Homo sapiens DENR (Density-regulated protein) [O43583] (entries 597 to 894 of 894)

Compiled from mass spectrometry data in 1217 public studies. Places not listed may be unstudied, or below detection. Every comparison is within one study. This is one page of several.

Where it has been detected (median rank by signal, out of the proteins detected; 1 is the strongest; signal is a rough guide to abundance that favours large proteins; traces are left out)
- fibroblastic foci | rank 1700 of 2700 (1 study)
- stem cell-derived cerebral organoids | rank 2400 of 5600 (1 study)
- craniopharyngioma | rank 2400 of 5300 (1 study)
- OE33 cells | rank 2200 of 4600 (2 studies, 1100 to 3300)
- Tig120 fibroblasts | rank 1900 of 3500 (1 study)
- neural stem cell spheroids | rank 1700 of 2600 (1 study)
- differentiated neurons | rank 1900 of 3200 (1 study)
- high-grade glioma | rank 2300 of 4600 (1 study)
- mature monocyte-derived dendritic cells (Homo sapiens with human herpesvirus 1) | rank 2100 of 3800 (1 study)
- articular chondrocytes | rank 2800 of 7200 (1 study)
- endothelial cells | rank 2200 of 4300 (1 study)
- coronary artery smooth muscle cells | rank 2000 of 3600 (2 studies, 1700 to 2300)
- kidney cortex | rank 2300 of 4600 (2 studies, 1700 to 2900)
- hepatocyte spheroids | rank 2000 of 3700 (1 study)
- SK-N-BE(2) cells (Homo sapiens with Human alphaherpesvirus 3) | rank 2500 of 5600 (1 study)
- jejunal mucosa | rank 2700 of 6400 (1 study)
- MO3.13 cells | rank 1700 of 2600 (2 studies, 1300 to 2100)
- HCCLM3 cells | rank 2600 of 5800 (1 study)
- internal thoracic artery endothelial cells | rank 1900 of 3000 (1 study)
- MDA-MB-231-LM2 cells | rank 2600 of 5600 (1 study)
- T2 cells | rank 2400 of 4700 (1 study)
- MM.1S cells | rank 2600 of 5600 (8 studies, middle half 2200 to 3300)
- SKM-1 cells | rank 2700 of 6000 (1 study)
- CD34+ bone marrow cells | rank 2200 of 4100 (1 study)
- carotid atherosclerotic plaque | rank 2300 of 4400 (1 study)
- ovarian clear cell carcinoma cells | rank 2700 of 6100 (1 study)
- HFFF-TERT fibroblasts (Homo sapiens with Human betaherpesvirus 5) | rank 2900 of 7000 (2 studies, 1700 to 4100)
- mitral valve | rank 1900 of 3000 (1 study)
- ChiPS4 cells | rank 2200 of 3900 (1 study)
- skin tumor | rank 2900 of 6500 (1 study)
- monocyte-derived mature dendritic cells | rank 2200 of 3900 (1 study)
- colon | rank 2400 of 4400 (5 studies, 1200 to 2800)
- urinary bladder | rank 2400 of 4600 (1 study)
- macrophages | rank 2200 of 3900 (1 study)
- meibomian gland carcinoma cells | rank 2200 of 3800 (1 study)
- monocyte-derived mature dendritic cells (Homo sapiens with Human alphaherpesvirus 2) | rank 2200 of 3900 (1 study)
- RPMI-8226 cells | rank 2800 of 6200 (2 studies, 1300 to 4300)
- SU-DIPGXIII cells | rank 1800 of 2600 (1 study)
- SET-2 cells | rank 2800 of 5900 (1 study)
- enteroids | rank 2900 of 6300 (1 study)
- liver | rank 2500 of 4900 (13 studies, middle half 2100 to 3000)
- HSMM-C3 cells | rank 2300 of 4100 (1 study)
- 92-1 cells | rank 2000 of 2900 (1 study)
- sonicate fluid | rank 1900 of 2700 (1 study)
- hepatic stellate cells | rank 2900 of 6400 (1 study)
- olfactory mucosa | rank 2100 of 3300 (1 study)
- bladder cancer cell lines | rank 2500 of 4900 (1 study)
- Capan-2 cells | rank 2600 of 4900 (1 study)
- hepatocytes | rank 2300 of 4100 (7 studies, 1400 to 3300)
- HEL92.1.7 cells | rank 2800 of 5800 (1 study)
- paraganglioma | rank 2200 of 3500 (1 study)
- SK-N-SH cells | rank 2100 of 3300 (1 study)
- liver spheroids | rank 2900 of 5900 (1 study)
- LS1034 cells | rank 3300 of 7900 (1 study)
- PLB-985 cells | rank 2900 of 5900 (1 study)
- TIG-3 cells | rank 3000 of 6700 (1 study)
- AML blasts | rank 2700 of 5000 (1 study)
- MRC-5 cells | rank 2600 of 4700 (2 studies, 2000 to 3200)
- KBM-7 cells | rank 3300 of 7500 (1 study)
- RH36 cells | rank 2500 of 4300 (1 study)
- mature monocyte-derived dendritic cells | rank 2400 of 3800 (1 study)
- temporal cortex | rank 2600 of 4800 (2 studies, 2500 to 2700)
- osteosarcoma cells | rank 3200 of 7100 (1 study)
- A1847 cells | rank 2500 of 4400 (1 study)
- brain | rank 2700 of 5100 (3 studies, 1000 to 2800)
- adipose-derived stem cells | rank 2100 of 3100 (1 study)
- cervical squamous cell carcinoma cells | rank 3100 of 6300 (1 study)
- activated CD4+ T cells | rank 2300 of 3400 (1 study)
- kidney tubules | rank 2700 of 5000 (1 study)
- colorectal adenoma | rank 2800 of 5200 (2 studies, 2700 to 2900)
- LM2 cells | rank 3400 of 7400 (1 study)
- bronchial epithelial cells (Homo sapiens with Severe acute respiratory syndrome coronavirus 2) | rank 2900 of 5400 (1 study)
- bronchial epithelial cells (Homo sapiens with Severe acute respiratory syndrome-related coronavirus) | rank 2900 of 5400 (1 study)
- KYSE-270 cells | rank 3600 of 8300 (1 study)
- cancer cell lines | rank 3300 of 6900 (2 studies, 2400 to 4200)
- brainstem | rank 2500 of 4000 (1 study)
- osteoblasts | rank 3300 of 7100 (1 study)
- acute myeloid leukemia cells | rank 2600 of 4300 (1 study)
- testis | rank 3000 of 5700 (1 study)
- OV231 cells | rank 3400 of 7200 (1 study)
- mesangial cells | rank 3300 of 6800 (1 study)
- giant cell tumor of bone cells | rank 3400 of 7000 (1 study)
- induced regulatory T cells | rank 2400 of 3500 (1 study)
- SU.86.86 cells | rank 3600 of 7900 (1 study)
- astrocytes (Homo sapiens with Severe acute respiratory syndrome coronavirus 2) | rank 3000 of 5600 (1 study)
- MRC-5 cells (Homo sapiens with Simian adenovirus Y25 with Severe acute respiratory syndrome coronavirus 2) | rank 3200 of 5900 (1 study)
- KM12L4a cells | rank 3100 of 5600 (1 study)
- nasal mucosa | rank 2600 of 4000 (1 study)
- pelvis bone marrow | rank 3100 of 5500 (1 study)
- DKFZ-BT66 cells | rank 3200 of 5700 (1 study)
- skin-derived mast cells | rank 2700 of 4100 (1 study)
- iPSC-derived cardiac cells | rank 3500 of 6800 (1 study)
- proximal tubular epithelial cells | rank 3400 of 6400 (1 study)
- sperm | rank 3000 of 5000 (3 studies, 1400 to 5400)
- astrocytes (Homo sapiens with Human immunodeficiency virus 1 with Severe acute respiratory syndrome coronavirus 2) | rank 3200 of 5600 (1 study)
- synovial membrane | rank 3600 of 7000 (1 study)
- THP-1 cells (Homo sapiens with Semliki Forest virus) | rank 3000 of 4900 (1 study)
- thyroid gland | rank 2700 of 4000 (1 study)
- HFF-1 cells (Homo sapiens with Human betaherpesvirus 5) | rank 3100 of 5100 (1 study)
- heart | rank 2800 of 4200 (1 study)
- placenta barrier model | rank 3700 of 7000 (1 study)
- fibroblasts (Homo sapiens with Murine respirovirus) | rank 3800 of 7300 (1 study)
- A549 cells (Homo sapiens with Simian adenovirus Y25 with Severe acute respiratory syndrome coronavirus 2) | rank 3700 of 6400 (1 study)
- D283 Med cells | rank 4600 of 9600 (1 study)
- organotypic epidermis | rank 3900 of 6700 (1 study)
- iPSC-derived myoblasts | rank 3600 of 5700 (1 study)
- Flp-In T-REx 293 cells | rank 4500 of 8300 (1 study)
- Huh7 cells (Homo sapiens with MERS coronavirus) | rank 4100 of 6900 (1 study)
- MEL202 R625G-DEG cells | rank 4500 of 7900 (1 study)
- fibroblasts (Homo sapiens with Human betaherpesvirus 5) | rank 4300 of 6900 (1 study)
- 2-cell embryo | rank 4100 of 6100 (1 study)
- N/TERT-1 keratinocytes | rank 4500 of 6900 (1 study)
- IMR-90 cells | rank 4800 of 7500 (1 study)

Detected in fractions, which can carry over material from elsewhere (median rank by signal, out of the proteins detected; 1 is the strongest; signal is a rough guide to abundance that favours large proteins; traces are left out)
- HL-60 cells, nucleus | rank 180 of 1900 (1 study)
- MDA-MB-231 cells, cytosol | rank 270 of 4200 (1 study)
- iPSC-derived motor neurons, synaptosomes | rank 270 of 3300 (1 study)
- endothelial cell-pericyte junctions, cell-cell junctions | rank 120 of 630 (1 study)
- BEAS-2B cells, nucleus | rank 320 of 3600 (1 study)
- HEK293F cells, sucrose cushion pellet | rank 240 of 2000 (1 study)
- MDA-MB-231 cells, nucleus | rank 380 of 4600 (1 study)
- HD-MB03 cells, nucleus | rank 350 of 2200 (1 study)
- MDA-MB-231 cells, culture medium | rank 320 of 1400 (2 studies, 170 to 460)
- MDA-MB-231 cells, membranes | rank 590 of 4300 (1 study)
- neuroblastoma tumoroids, culture medium | rank 330 of 1200 (1 study)
- aorta, heparin cation exchange peak | rank 420 of 1900 (1 study)
- HEK293F cells, cytosol | rank 560 of 2900 (1 study)
- SW480 cells, culture medium | rank 830 of 5100 (1 study)
- HEK293F cells, cytoplasm | rank 890 of 5700 (1 study)
- MDA-MB-231 cells, extracellular vesicles | rank 570 of 2100 (1 study)
- apoptotic bodies, extracellular vesicles | rank 590 of 2200 (1 study)
- blood plasma, depleted of abundant proteins | rank 590 of 2200 (1 study)
- HEK293 cells, culture medium | rank 660 of 2500 (1 study)
- MDS-L cells, nucleus | rank 660 of 2400 (1 study)
- naive pluripotent stem cells, chromatin | rank 1000 of 5600 (1 study)
- hippocampus, lysis buffer extract | rank 930 of 4300 (1 study)
- hippocampus, RIPA buffer extract | rank 930 of 4200 (1 study)
- lung cancer cell lines, culture medium | rank 950 of 4100 (1 study)
- LS1034 cells, culture medium | rank 1100 of 5700 (1 study)
- engineered vascular tissue, soluble extract | rank 1300 of 8100 (1 study)
- pancreatic cancer cell lines, culture medium | rank 1000 of 4100 (1 study)
- pancreatic ductal adenocarcinoma cells, secretome | rank 880 of 3100 (1 study)
- fibroblasts, mitochondria-enriched membranes | rank 880 of 3100 (1 study)
- HNSCC cell lines, culture medium | rank 870 of 3000 (1 study)
- foreskin fibroblasts, cytoplasm | rank 1200 of 5900 (1 study)
- NGP cells, plasma membrane | rank 1200 of 5500 (1 study)
- HEK293F cells, microsomes | rank 970 of 3500 (1 study)
- prostate cancer cells, culture medium | rank 980 of 3600 (2 studies, 230 to 1700)
- HEK293T cells, extracellular vesicles | rank 1100 of 4200 (1 study)
- HEK293 cells, nucleoplasm | rank 1100 of 4000 (1 study)
- HEK293 cells, soluble fraction | rank 1100 of 4300 (1 study)
- colorectal cancer cell lines, culture medium | rank 1100 of 4100 (1 study)
- BEAS-2B cells, cytoplasm | rank 1100 of 3800 (1 study)
- ASC52telo cells, extracellular vesicles | rank 1100 of 3700 (1 study)
- HBEC34-KT cells, culture medium | rank 1400 of 5000 (1 study)
- HEK293T cells, microsomes | rank 1700 of 6400 (1 study)
- fibroblasts, cytosol | rank 1800 of 6100 (1 study)
- fibroblasts, cytosol (Homo sapiens with Murine respirovirus) | rank 1800 of 5900 (1 study)
- IMR-90 cells, soluble fraction | rank 1900 of 7100 (1 study)
- A549 cells, early endosomes (Homo sapiens with Influenza A virus) | rank 2200 of 7400 (1 study)

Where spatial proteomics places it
- nucleus (UniProt gives cytoplasm) | Flp-In 293 cells, THP-1 cells, CFBE41o- cells
- cytosol | NCI-H1975 cells, NCI-H2009 cells, NCI-H727 cells, SGBS adipocytes, SGBS preadipocytes

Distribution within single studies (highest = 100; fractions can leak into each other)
- haematopoietic and lymphoid cancer cell lines 100, kidney cancer cell lines 59, stomach cancer cell lines 57, large intestine cancer cell lines 52, down to biliary tract cancer cell lines 29
- HT-29 cells 100, induced pluripotent stem cells 62, RKO cells 41
- UT-7 cells 100, RS4;11 cells 88, NB4 cells 87, KG-1a cells 80, down to THP-1 cells 32
- SK-MEL-1 cells 100, A375 cells 84, G-361 cells 69, SK-MEL-3 cells 58, down to RPMI-7951 cells 42
- COR-L24 cells 100, TT cells 74, SU.86.86 cells 30, KYSE-270 cells 29
- SK-N-AS cells 100, HEK293T cells 97, Jurkat cells 86, CAL-33 cells 49
- U2OS cells 100, HEK293T cells 90, HCT116 cells 63, RPE1 cells 55
- SNU-182 cells 100, SNU-387 cells 71, HLF cells 69, PLC/PRF/5 cells 66, down to HuH-1 cells 21
- PANC-1 cells 100, MIA PaCa-2 cells 93, AsPC-1 cells 92, Panc 10.05 cells 88, down to HPAC cells 31
- SNU-182 cells 100, PH5CH-LTm cells 83, PH5CM-LTb1 cells 74, SNU-387 cells 70, down to HuH-1 cells 21
- GIN28 cells 100, GIN8 cells 66, GIN31 cells 50, astrocytes 40
- GIN28 cells membranes 100, astrocytes membranes 96, GIN8 cells membranes 85
- pancreatic stellate cells 100, PANC-1 cells 45, PANC-1 and stellate cell co-culture 41
- SK-OV-3 cells 100, CaOV3 cells 85, JHOC-5 cells 77, NIH:OVCAR-3 cells 75, down to IGROV1 cells 22
- MDA-MB-231 cells 100, MCF10A cells 69, BT-549 cells 41
- fractions of HEK293T cells: whole 100, microsomes 84, REEP5-positive ER membrane vesicles 57
- fractions of MDA-MB-231 cells: large extracellular vesicles 100, motile vesicles 43, small extracellular vesicles 37, blebbisomes 33

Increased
- gemcitabine (20 nM, 24 h) vs untreated, in human A375 melanoma cells: 1.8x (n=3)
- PR8 virus with NS1 F103/M106 infection vs mock, in human A549 cells: 1.6x (n=6)
- influenza A virus infection (18 h) vs mock, in human A549 cells: 1.5x (n=3)
- SARS-CoV-2 infection (24 h) vs mock, in human Calu-3 cells: 2.2x (n=3)
- day 70 vs day 0 of differentiation, in human cerebral organoids derived from stem cells: 1.4x (n=4)
- day 120 vs day 0 of differentiation, in human cerebral organoids derived from stem cells: 1.5x (n=4)
- cortical organoids (IDMA medium) vs undifferentiated iPSCs, in 10-week cortical organoids differentiated from human induced pluripotent stem cells vs human induced pluripotent stem cells (UCLiOO017-A-1 line): 1.7x (n=3)
- 5 µM FRB44 vs untreated, in patient-derived GNS166 glioma stem cells cultured as adherent neural stem cell cultures: 2.2x (n=4)
- 5 µM FRB56 vs untreated, in patient-derived GNS166 glioma stem cells cultured as adherent neural stem cell cultures: 2.2x (n=4)
- day 7 vs day 0 of differentiation, in human imBMEP-A immortalized bone marrow erythroid progenitor cells: 2x (n=8)
- Inflachromene (5 days) vs untreated, in proliferative early-passage human IMR90 lung fibroblasts: 2.3x (n=3)
- day 40 neurons vs undifferentiated iPSCs, in human iPSC-derived NGN2-induced glial-free excitatory neurons (igNeurons) differentiated from iPSCs: 1.6x (n=3)
- day 10 of neuronal differentiation vs undifferentiated iPSCs, in human KOLF2.1J iPSCs differentiated into neurons in culture: 1.5x (n=5)
- day 14 of neuronal differentiation vs undifferentiated iPSCs, in human KOLF2.1J iPSCs differentiated into neurons in culture: 1.6x (n=5)
- day 21 of neuronal differentiation vs undifferentiated iPSCs, in human KOLF2.1J iPSCs differentiated into neurons in culture: 1.6x (n=5)
- day 28 of neuronal differentiation vs undifferentiated iPSCs, in human KOLF2.1J iPSCs differentiated into neurons in culture: 2.3x (n=5)
- day 4 of differentiation vs day 0 iPSCs, in human Ff-I01 iPSCs differentiated into hepatocyte-like cells in 2D culture: 1.6x (n=2)
- hepatocellular carcinoma tumor vs adjacent non-tumor tissue, in liver tissue from patients with hepatocellular carcinoma: 1.7x (n=124)
- hepatocellular carcinoma tumor vs matched adjacent non-tumor tissue, in liver tissue of hepatocellular carcinoma patients: 1.8x (n=8)
- tamoxifen-resistant (TAMR) vs parental, both serum-starved and unstimulated, in human MCF7 breast cancer cells: 1.7x (n=3)
- palbociclib (7 days) vs DMSO, in serum-free culture medium of human MDA-MB-231 breast cancer cells: 1.9x (n=3)
- CAF-induced MDSC vs immature dendritic cells, in monocyte-derived myeloid cells from healthy human blood donors: 1.7x (n=3)
- P3H1 siRNA vs control siRNA, in human PANC-1 pancreatic cancer cells: 1.6x (n=3)
- day 59 duct-like organoids vs day 13 pancreatic progenitors, in pancreatic cells differentiated in vitro from human embryonic stem cell line HUES8: 1.3x (n=3)
- 500 nM decitabine vs untreated, in human SKOV3-IP1 ovarian cancer cells: 1.6x (n=3)
- early-onset Alzheimer's disease vs age-matched cognitively unimpaired younger controls, in post-mortem middle temporal lobe grey matter from human donors: 1.6x (n=11)
- DON vs untreated, in human U1 promonocytic cells latently infected with HIV-1: 1.3x (n=3)
- DON plus prostratin vs untreated, in human U1 promonocytic cells latently infected with HIV-1: 1.5x (n=3)
- H2O2 (60 min) vs untreated, in chromatin fraction of human U2OS cells: 2.2x (n=4)
- endometrial cancer vs symptomatic controls without cancer, in voided urine of symptomatic post-menopausal women: 1.7x (n=49)
- reconditioning with whole blood vs decellularized, in tissue-engineered human veins: 1.6x (n=15)

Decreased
- 22Rv1 prostate cancer cells vs benign RWPE-1 cells, both in MEM, in human 22Rv1 prostate cancer cells vs human RWPE-1 benign prostate epithelial cells: 1.8x (n=3)
- actinomycin D + nutlin-3a vs untreated, in human A549 lung carcinoma cells (lysate): 1.8x (n=3)
- DZNep vs vehicle, mock-infected, in human A549-ACE2 cells: 1.5x (n=4)
- term vs second trimester gestation, in extracellular vesicles isolated from human amniotic fluid: 1.7x (n=6)
- adipogenic differentiation (14 days) vs undifferentiated, in human bone marrow-derived mesenchymal stromal cells expanded in culture: 2.1x (n=5)
- STM METTL3 inhibitor vs DMSO, in cultured human cells: 1.5x (n=4)
- 30 days of differentiation vs undifferentiated stem cells, in human neocortex-derived neuroepithelial stem cell cultures: 1.9x (n=3)
- 60 days of differentiation vs undifferentiated stem cells, in human neocortex-derived neuroepithelial stem cell cultures: 3.9x (n=3)
- 90 days of differentiation vs undifferentiated stem cells, in human neocortex-derived neuroepithelial stem cell cultures: 3.2x (n=3)
- CSC-enriched spheroids in serum-free 3D culture vs adherent parental cells in serum-containing medium, in human HCT116 colorectal cancer cells: 1.5x (n=3)
- chronic heat stress 39 °C for 4 days vs 37 °C, wild type, in human HEK293T cells: 1.5x (n=3)
- cPDS vs untreated, in human HEK293T cells: 1.6x (n=5)
- MG132 vs DMSO in complete medium, in human HEK293T cells: 1.6x (n=4)
- MG132 vs DMSO in cysteine-free medium, in human HEK293T cells: 2x (n=4)
- HCMV infection (72 h) vs mock, in wild-type cells, in human HFF-1 foreskin fibroblasts: 1.9x (n=4)
- Torin2 (24 h) vs DMSO, in human HMC3 microglial cells: 1.7x (n=3)
- RSL3 vs vehicle (DMSO), in human HT-1080 fibrosarcoma cells: 1.3x (n=3)
- day 1 vs day 0 of neuronal differentiation, in H9 human embryonic stem cells differentiating into induced neurons by NGN2 induction: 1.7x (n=2)
- day 2 vs day 0 of neuronal differentiation, in H9 human embryonic stem cells differentiating into induced neurons by NGN2 induction: 1.7x (n=2)
- day 4 vs day 0 of neuronal differentiation, in H9 human embryonic stem cells differentiating into induced neurons by NGN2 induction: 1.7x (n=2)
- day 6 vs day 0 of neuronal differentiation, in H9 human embryonic stem cells differentiating into induced neurons by NGN2 induction: 1.9x (n=2)
- day 12 vs day 0 of neuronal differentiation, in H9 human embryonic stem cells differentiating into induced neurons by NGN2 induction: 1.4x (n=2)
- day 7 of differentiation vs day 0 iPSCs, in human Ff-I01 iPSCs differentiated into hepatocyte-like cells in 2D culture: 1.8x (n=3)
- day 9 of differentiation vs day 0 iPSCs, in human Ff-I01 iPSCs differentiated into hepatocyte-like cells in 2D culture: 1.5x (n=3)
- day 11 of differentiation vs day 0 iPSCs, in human Ff-I01 iPSCs differentiated into hepatocyte-like cells in 2D culture: 1.3x (n=3)
- day 13 of differentiation vs day 0 iPSCs, in human Ff-I01 iPSCs differentiated into hepatocyte-like cells in 2D culture: 1.6x (n=3)
- day 17 of differentiation vs day 0 iPSCs, in human Ff-I01 iPSCs differentiated into hepatocyte-like cells in 2D culture: 2.3x (n=2)
- imatinib-resistant ImR vs parental K562, both drug-free, in human K562 chronic myeloid leukemia cells and their imatinib-resistant derivative ImR: 1.6x (n=4)
- 100 nM CG-428 (2 h) vs DMSO, in human KM-12 colorectal cancer cells: 1.5x (n=3)
- LNCaP prostate cancer cells vs benign RWPE-1 cells, both in MEM, in human LNCaP prostate cancer cells vs human RWPE-1 benign prostate epithelial cells: 2.7x (n=3)
- 5 uM brequinar (24 h) vs DMSO, in human PaTu-8902 pancreatic cancer cells: 1.5x (n=3)
- 500 nM brequinar (7 days) vs DMSO, in human PaTu-8902 pancreatic cancer cells: 1.7x (n=3)
- 5 uM brequinar (7 days) vs DMSO, in human PaTu-8902 pancreatic cancer cells: 1.6x (n=3)
- day 18 vs day 0 of neuronal induction, 3D culture, in human ReNcell neural stem cells differentiated into neurons: 1.7x (n=2)
- retinoic acid in 10% FBS for 6 days vs undifferentiated, in human SH-SY5Y neuroblastoma cells: 1.5x (n=3)
- 2 days after wounding vs 1 day after wounding, in full-thickness skin biopsies from leg wounds of healthy older adults: 1.5x (n=14)
- 7 days after wounding vs 1 day after wounding, in full-thickness skin biopsies from leg wounds of healthy older adults: 1.4x (n=14)
- Semliki Forest virus infection vs mock, in human THP-1 cells: 1.5x (n=4)
- TA shRNA knockdown vs wild type (10 days), in human WaGa Merkel cell carcinoma cells: 1.5x (n=3)

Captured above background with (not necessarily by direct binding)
- FLAG-PLIN5(Δ461-463) pull-down vs FLAG-β-Gal pull-down, in anti-FLAG pull-downs from human AC16 cardiomyocytes: quantified only in PLIN5 Δ461-463 IP (n=3)
- FLAG-SMG5 pull-down vs FLAG control, in anti-FLAG pull-downs from doxycycline-induced human Flp-In T-REx 293 stable cell lines: quantified only in SMG5 bait (n=4)
- IQGAP3 promoter region 1 DNA pull-down vs control pull-down, in biotinylated DNA pull-downs from nuclear extracts of human glioblastoma stem cells: 8.9x (n=2)
- IQGAP3 promoter region 2 DNA pull-down vs control pull-down, in biotinylated DNA pull-downs from nuclear extracts of human glioblastoma stem cells: 9.4x (n=2)
- STG-p62 pull-down vs p62 knockout pull-down, in GFP-Trap pull-downs from the membranous fraction of human Hap1 cells: 2.8x (n=3)
- One-STrEP-LGP2 pull-down vs One-STrEP-Cherry pull-down, in Strep-tag pull-downs from human HEK293 cells: quantified only in LGP2 bait (n=3)
- FLAG-TOM20 pull-down vs control pull-down, in anti-FLAG pull-downs of mitochondria from human HEK293 Flp-In T-REx cells: 2.2x (n=4)
- 0.1 uM Rabazi probe vs 0.1 uM rabeprazole without azide, in probe-labelling pull-downs from human HEK293 MSR cells: 3x (n=3)
- 1 uM Rabazi probe vs 1 uM rabeprazole without azide, in probe-labelling pull-downs from human HEK293 MSR cells: 4.9x (n=3)
- 10 uM Rabazi probe vs 10 uM rabeprazole without azide, in probe-labelling pull-downs from human HEK293 MSR cells: 11x (n=3)
- APEX2-HspB2 with equimolar HspB3 vs APEX2-NLS control, in streptavidin pull-downs of biotinylated proteins from human HEK293T cells: 3.7x (n=2)
- nucleosome pull-down vs empty beads, in streptavidin-bead pull-downs from human HEK293T cell lysate: quantified only in nucleosome (n=3)
- chromatosome (unmodified H1.2) pull-down vs empty beads, in streptavidin-bead pull-downs from human HEK293T cell lysate: quantified only in chromatosome unmodified (n=3)
- alk-16 labelling vs DMSO, both hydroxylamine eluted, in click chemistry streptavidin pull-downs (hydroxylamine eluted) from human HEK293T cells: 2.4x (n=3)
- BioID2-LRRK2 pull-down vs BioID2 tag alone, in BioID2 streptavidin pull-downs from human HEK293T cells: 4.3x (n=9)
- NUDT5-3xFlag pull-down vs untagged control pull-down, in anti-FLAG pull-downs from human HEK293T cells: 2x (n=3, technical repeats)

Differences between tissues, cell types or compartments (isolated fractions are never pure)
- heparin cation exchange peak vs protein extract, in guanidine-HCl extracts of thoracic aortic aneurysm tissue from patients: 25x higher (n=4)
- density fraction 4 (endo-lysosomal-enriched EVs) vs fraction 1 (plasma membrane-enriched EVs), in extracellular vesicles isolated by density gradient from postmortem brain tissue of individuals with Alzheimer's disease: 2.3x lower (n=8)
- density fraction 7 (mitochondria-enriched EVs) vs fraction 4 (endo-lysosomal-enriched EVs), in extracellular vesicles isolated by density gradient from postmortem brain tissue of individuals with Alzheimer's disease: 2x lower (n=8)
- density fraction 8 vs fraction 1, in extracellular vesicles isolated by density gradient from postmortem brain tissue of individuals with Alzheimer's disease: 17x lower (n=5)
- nucleus vs cytosol, resting cells, in Homo sapiens CD4+ T cells: 4.6x lower (n=3)
- membrane/organelle fraction vs cytosol, resting cells, in Homo sapiens CD4+ T cells: 2.4x lower (n=3)
- isolated cerebral vessels vs bulk cortical tissue, in cortical brain tissue of healthy adult humans: 5.8x lower (n=4)
- nucleus vs cytoplasm in mock-infected cells, in Homo sapiens cultured cells: 2.4x lower (n=4)
- fibroblasts vs iPSCs, in Homo sapiens: 1.4x higher (n=3)
- foreskin fibroblasts vs H9 embryonic stem cells, in Homo sapiens: 1.3x higher (n=3)
- nuclear vs cytoplasmic fraction, mock-infected, in Homo sapiens foreskin fibroblasts: 4.8x lower (n=3)
- nuclear fraction vs cytoplasmic fraction, in Homo sapiens HEK293F cells: 13x lower (n=4)
- HT-29 cells vs iPSCs, in Homo sapiens: 1.6x higher (n=3)
- Huh-7 Lunet hepatoma cells vs HEK293 cells, in Homo sapiens: 2x lower (n=4)
- HUVECs vs iPSCs, in Homo sapiens: 2.2x higher (n=3)
- KURAMOCHI vs NIHOVCAR3 cells, in Homo sapiens: 1.6x lower (n=6)
- KURAMOCHI vs CAOV3 cells, in Homo sapiens: 1.7x lower (n=6)
- nucleus vs cytosol, in human neural stem cells: 1.6x higher (n=4)
- RKO cells vs iPSCs, in Homo sapiens: 1.5x lower (n=3)
- subacromial bursa vs supraspinatus tendon, in Homo sapiens: 2x lower (n=7)
- small membrane-bound remnants vs cell lysate, in human SW620 colorectal cancer cells: quantified only in SW620 lysate (n=3)

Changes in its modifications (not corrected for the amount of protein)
- S73 phosphorylation (O43583): hypoxia and glucose deprivation vs normoxia and glucose-replete, in human 5637 bladder cancer cells: 1.8x lower (n=3)
- S73 phosphorylation (O43583): SARS-CoV-2 infection (24 h) vs mock, in human A549-ACE2 cells: 1.7x lower (n=3)
- S73 phosphorylation (O43583): osimertinib-resistant AZR4 vs sensitive parental, both treated with 50 nM osimertinib for 1 h, in human H1975 lung adenocarcinoma cells: 1.5x higher (n=3)
- S73 phosphorylation (O43583): activation for 6 h vs unstimulated, in human Jurkat T cells: 3.1x lower (n=3)
- S73 phosphorylation (O43583): USP7 inhibitor (4 h) vs untreated, in human retinal pigment epithelial cells: 1.4x lower (n=2)
- S73 phosphorylation (O43583): okadaic acid vs untreated, in human retinal pigment epithelial cells: 1.5x lower (n=3)
- S73 phosphorylation (O43583): kinase-dead DYRK1A(K188R)-SFB vs wild-type DYRK1A-SFB overexpression, in human RPE-1 retinal pigment epithelial cells: 2.3x higher (n=4)
- S73 phosphorylation (O43583): 2 µM rosiglitazone vs solvent control, in differentiated human SGBS adipocytes at day 12: quantified only in solvent (n=4)
- S73 phosphorylation (O43583): differentiated adipocytes (solvent) vs preadipocytes, in differentiated human SGBS adipocytes at day 12 vs human SGBS preadipocytes: 4.5x lower (n=4)
- S73 phosphorylation (O43583): MRTX1257 (72 h) vs DMSO, in human SW837 colorectal cancer cells: 1.5x lower (n=4)
- S81 phosphorylation (O43583): vvDD-IL2 vaccinia virus infection vs mock, in human PANC-1 pancreatic carcinoma cells: 2x higher (n=4)
- T69 phosphorylation (O43583): 2 µM rosiglitazone vs solvent control, in differentiated human SGBS adipocytes at day 12: 2x higher (n=4)
- T69 phosphorylation (O43583): differentiated adipocytes (solvent) vs preadipocytes, in differentiated human SGBS adipocytes at day 12 vs human SGBS preadipocytes: 2x lower (n=4)